**CARS1 Cysteine--tRNA ligase, cytoplasmic, Sus scrofa [A0A5G2QAK4]**

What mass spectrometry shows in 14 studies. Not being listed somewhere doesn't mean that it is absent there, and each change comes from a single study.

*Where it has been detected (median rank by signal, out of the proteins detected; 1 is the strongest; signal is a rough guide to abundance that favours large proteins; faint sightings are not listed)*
  pancreatic ductal organoids — no. 780 of 8300 (1 study)
  pancreas — no. 740 of 6500 (2 studies, 440 to 1000)
  anterior pituitary cells — no. 750 of 6400 (1 study)
  cerebral cortex — no. 940 of 4600 (1 study)
  endometrium — no. 1100 of 5100 (1 study)
  liver — no. 1300 of 5600 (1 study)
  caudate nucleus — no. 1600 of 5100 (1 study)
  lung — no. 1800 of 4600 (1 study)
  lung — no. 2200 of 6100 (1 study)
  longissimus dorsi muscle — no. 2300 of 5100 (1 study)
  heart left ventricle — no. 2200 of 3500 (1 study)
  kidney — no. 2200 of 3300 (1 study)
  granulosa cells — no. 2200 of 3100 (1 study)
  lung lower lobe — no. 2200 of 3200 (1 study)

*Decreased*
  6 months vs 0 months old, large-body Lijiang pigs, in longissimus dorsi muscle of large-body Lijiang pigs: 1.7x (n=3)